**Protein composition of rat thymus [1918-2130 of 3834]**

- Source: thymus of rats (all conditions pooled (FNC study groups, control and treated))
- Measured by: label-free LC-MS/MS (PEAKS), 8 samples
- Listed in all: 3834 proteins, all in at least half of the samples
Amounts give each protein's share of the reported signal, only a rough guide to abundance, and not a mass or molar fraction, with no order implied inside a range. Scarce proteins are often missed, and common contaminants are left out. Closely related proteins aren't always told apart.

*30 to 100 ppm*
- A0A0G2K5A4 Uncharacterized protein
- Abraxas2 Abraxas 2 BRISC complex subunit
- Acaa1a 3-ketoacyl-CoA thiolase A peroxisomal
- Acp1 Low molecular weight phosphotyrosine protein phosphatase
- Acp2 Lysosomal acid phosphatase
- Acp6 Acid phosphatase 6 lysophosphatidic
- Ago2 Protein argonaute-2
- Akap8 A kinase (PRKA) anchor protein 8
- Anapc4 Anaphase-promoting complex subunit 4
- Arf4 ADP-ribosylation factor 4
- Arrb1 Beta-arrestin-1
- Art4 NAD(P)(+)--arginine ADP-ribosyltransferase
- Asf1b ASF1 anti-silencing function 1 homolog B (S. cerevisiae)
- Atf7ip Activating transcription factor 7-interacting protein
- Atp6v1d V-type proton ATPase subunit D
- Atrx ATP-dependent helicase ATRX
- Bckdha 2-oxoisovalerate dehydrogenase subunit alpha, mitochondrial
- Bcl2l13 BCL2-like 13
- Bola2 BolA family member 2
- Brd2 Bromodomain-containing protein 2
- Brd3 Bromodomain containing 3 (Predicted) isoform CRA_b
- Brd7 Bromodomain-containing 7
- Bzw2 eIF5-mimic protein 1
- Cars Cysteinyl-tRNA synthetase
- Casp1 Caspase 1 isoform CRA_b
- Cavin2 Caveolae-associated protein 2
- Ccm2 Ccm2 protein
- Cd48 CD48 antigen
- Cdc73 Parafibromin
- Cdk4 Cyclin-dependent kinase 4
- Cenpa Centromere protein A
- Cfap20 Cilia- and flagella-associated protein 20
- Chaf1b Chromatin assembly factor 1 subunit B
- Chd3 DNA helicase
- Clk2 Secretory carrier-associated membrane protein
- Cnot2 CCR4-NOT transcription complex subunit 2
- Col1a1 Collagen alpha-1(I) chain
- Commd10 COMM domain containing 10 isoform CRA_a
- Cops7a COP9 signalosome subunit 7A
- Coro2b Coronin
- Cox6a1 Cytochrome c oxidase subunit 6A1, mitochondrial
- Cpt2 Carnitine O-palmitoyltransferase 2, mitochondrial
- Creld2 Protein disulfide isomerase Creld2
- Crlf3 Cytokine receptor-like factor 3
- Ctsg Cathepsin G
- Cuta Divalent cation tolerant protein CUTA isoform CRA_c
- Cybb Endothelial type gp91-phox
- Cyfip1 Cytoplasmic FMR1-interacting protein
- Dap3 Death associated protein 3
- Dcaf7 DDB1 and CUL4-associated factor 7
- Dck Deoxycytidine kinase
- Dctn4 Dctn4 protein
- Des Desmin
- Dhx29 ATP-dependent RNA helicase DHX29
- Dhx36 ATP-dependent DNA/RNA helicase DHX36
- Dido1 Death inducer-obliterator 1
- Dis3l2 DIS3-like exonuclease 2
- Dlg1 Disks large homolog 1
- Dlg2 Disks large homolog 2
- Dnajb1 DnaJ (Hsp40) homolog subfamily B member 1 (Predicted) isoform CRA_b
- Dpy30 AIP1 isoform CRA_a
- Dsp Desmoplakin
- Dtd1 D-aminoacyl-tRNA deacylase
- Dus3l tRNA-dihydrouridine(47) synthase [NAD(P)(+)]-like
- Ehmt1 Euchromatic histone lysine methyltransferase 1
- Eif4a2 Eukaryotic initiation factor 4A-II
- Eipr1 EARP and GARP complex-interacting protein 1
- Elac2 Zinc phosphodiesterase ELAC protein 2
- Elf1 E74-like ETS transcription factor 1
- Eml2 Echinoderm microtubule-associated protein-like 2
- Eri1 3'-5' exoribonuclease 1
- Exosc1 Exosome component 1
- Exosc10 Exosome complex component 10
- Fdps Farnesyl pyrophosphate synthase
- Fuca1 Alpha-L-fucosidase
- Fxn Frataxin, mitochondrial
- Gak Cyclin-G-associated kinase
- Gapvd1 GTPase-activating protein and VPS9 domains 1
- Gid8
- Gmfb Glia maturation factor
- Gmppb GDP-mannose pyrophosphorylase B
- Golga2 Golgin subfamily A member 2
- Gsdmd Gasdermin D
- Gstt2 Glutathione transferase
- Gtf2f2 General transcription factor IIF subunit 2
- Hint2 Histidine triad nucleotide binding protein 2 (Predicted) isoform CRA_a
- Hk2 Hexokinase-2
- Hm13 Histocompatibility 13 (Predicted) isoform CRA_d
- Hmbs Hydroxymethylbilane synthase
- Hpf1 Histone PARylation factor 1
- Hpgds Hematopoietic prostaglandin D synthase
- Hsd17b12 Very-long-chain 3-oxoacyl-CoA reductase
- Hspbp1 Hsp70-binding protein 1
- ian2 GTPase IMAP family member 1 isoform CRA_a
- Ikzf1 IKAROS family zinc finger 1
- Ilkap Integrin-linked kinase-associated serine/threonine phosphatase 2C
- Ints13 Integrator complex subunit 13
- Ints9 Integrator complex subunit 9
- Isg20 Interferon-stimulated exonuclease gene 20
- Itih3 Inter-alpha-trypsin inhibitor heavy chain H3
- Itsn2 Intersectin 2
- Kif2c Kinesin-like protein
- Kpna6 Importin subunit alpha
- Lef1 Lymphoid enhancer binding factor 1 isoform CRA_a
- Lgals5 Galectin-5
- Lipa Lipase
- Lnpep Aminopeptidase
- LOC100911660 Lymphocyte-specific helicase-like
- Lrp1 Prolow-density lipoprotein receptor-related protein 1
- Lrrc40 Leucine-rich repeat-containing 40
- Lrwd1 Leucine-rich repeat and WD repeat-containing protein 1
- Lsm14a LSM14A mRNA-processing body assembly factor
- Lyar Cell growth-regulating nucleolar protein
- M6P/IGF2r Mannose 6-phosphate/insulin-like growth factor II receptor
- Map1 T-kininogen 1
- Map4k4 Mitogen-activated protein kinase kinase kinase kinase 4
- Mrps36 Mitochondrial ribosomal protein S36
- Mrps9 Mitochondrial ribosomal protein S9
- Mt-nd5 NADH-ubiquinone oxidoreductase chain 5
- Mvk Mevalonate kinase
- Myl12b Myosin regulatory light chain 12B
- Myo1b Unconventional myosin-Ib
- Myo1c Unconventional myosin-Ic
- Nck1 Cytoplasmic protein
- Ndufa6 NADH dehydrogenase [ubiquinone] 1 alpha subcomplex subunit 6
- Ndufb10 Complex I-PDSW
- Ndufb8 NADH dehydrogenase [ubiquinone] 1 beta subcomplex subunit 8 mitochondrial
- Ndufb9 Complex I-B22
- Ndufs3 Complex I-30kD
- Nelfb Negative elongation factor complex member B
- Nipbl Nipped-B protein
- Nln Neurolysin mitochondrial
- Nop2 NOP2 nucleolar protein
- Npepl1 Aminopeptidase-like 1
- Nrf1 Nrf1 protein
- Nusap1 Nucleolar and spindle-associated protein 1
- Opa1 Dynamin-like GTPase OPA1, mitochondrial
- Osbpl8 Oxysterol-binding protein
- Pcca Propionyl-CoA carboxylase alpha chain, mitochondrial
- Pdhx Dihydrolipoamide acetyltransferase component of pyruvate dehydrogenase complex
- Pgm3 Phosphoacetylglucosamine mutase
- Pkn1 Serine/threonine-protein kinase N1
- Plin3 Perilipin
- Plxdc2 Plexin domain containing 2 (Predicted)
- Pmpca Alpha-MPP
- Pnkp Polynucleotide kinase 3'-phosphatase
- Poldip2 DNA polymerase delta-interacting protein 2
- Polr2c Polymerase (RNA) II (DNA directed) polypeptide C 33kDa
- Polr2g DNA-directed RNA polymerase II subunit RPB7
- Polr2i DNA-directed RNA polymerase subunit
- Pon2 Serum paraoxonase/arylesterase 2
- Ppm1a Protein phosphatase 1A
- Ppme1 Protein phosphatase methylesterase 1
- Ppp2r5c Serine/threonine-protein phosphatase 2A 56 kDa regulatory subunit
- Prg2 Bone marrow proteoglycan
- Psmb6 Proteasome subunit beta type-6
- Ptgr2 Prostaglandin reductase 2
- Ptk7 Protein tyrosine kinase 7
- Pym1 PYM homolog 1 exon junction complex-associated factor
- Rab3gap2 Rab3 GTPase-activating protein non-catalytic subunit
- Rab4b Ras-related protein Rab-4B
- Rab5a Ras-related protein Rab-5A
- Rag2 V(D)J recombination-activating protein 2
- Ralb Ras-related protein Ral-B
- Rap1gds1 RAP1 GTP-GDP dissociation stimulator 1 (Predicted) isoform CRA_a
- Rasgrp2 RAS guanyl releasing protein 2 (Calcium and DAG-regulated) (Predicted) isoform CRA_b
- Rfc4 Replication factor C (Activator 1) 4 (Predicted) isoform CRA_a
- RGD1562416 Pre-rRNA-processing protein TSR2 homolog
- Rnf2 E3 ubiquitin-protein ligase RING2
- Rpa3 Replication protein A3
- RT1.A(u) RT1.A(U) alpha chain
- S100a4 Protein S100-A4
- Samm50 Sorting and assembly machinery component 50 homolog
- Sec11a Signal peptidase complex catalytic subunit SEC11
- Sh3glb1 Endophilin-B1
- Skap1 Src kinase-associated phosphoprotein 1
- Slc25a10 Mitochondrial dicarboxylate carrier
- Smap1 Small ArfGAP 1
- Snx3 Sorting nexin-3
- Sp110 Sp110 nuclear body protein
- Sqstm1 Sequestosome-1
- Srsf4 Serine and arginine-rich-splicing factor 4
- Ssbp1 Single-stranded DNA-binding protein mitochondrial
- Stk17b Serine/threonine-protein kinase 17B
- Stk24 Serine/threonine-protein kinase 24
- Stt3a Dolichyl-diphosphooligosaccharide--protein glycotransferase
- Stx12 Syntaxin-12
- Stxbp3 Syntaxin binding protein 3 isoform CRA_a
- Swap70 SWAP complex protein (Predicted) isoform CRA_b
- Taf4 TATA-box binding protein associated factor 4
- Terf2 Telomeric repeat-binding factor
- Tf Signal recognition particle receptor subunit beta
- Tmed9 Transmembrane emp24 domain-containing protein 9
- Tmem43 Transmembrane protein 43
- Tnpo3 Transportin 3
- Tp53i11 Tumor protein p53-inducible protein 11
- Trmt61a tRNA (adenine(58)-N(1))-methyltransferase catalytic subunit TRMT61A
- Trnt1 tRNA nucleotidyl transferase 1
- Tsc22d4 TSC22 domain family protein 4
- Tsr1 RCG34104 isoform CRA_a
- Tubb6 Tubulin beta chain
- Ube2h Ubiquitin-conjugating enzyme E2H
- Ube4b Ubiquitination factor E4B
- Ublcp1 Nuclear proteasome inhibitor UBLCP1
- Ubqln4 Ubiquilin 4
- Uchl5 Ubiquitin carboxyl-terminal hydrolase
- Vav1 Proto-oncogene vav
- Vezf1 Vascular endothelial zinc finger 1
- Wdr18 WD repeat-containing protein 18
- Wdr26 WD repeat-containing protein 26
- Wnk1 Serine/threonine-protein kinase WNK1
- Xpo7 Exportin 7
- Zc3h18 Zinc finger CCCH domain-containing protein 18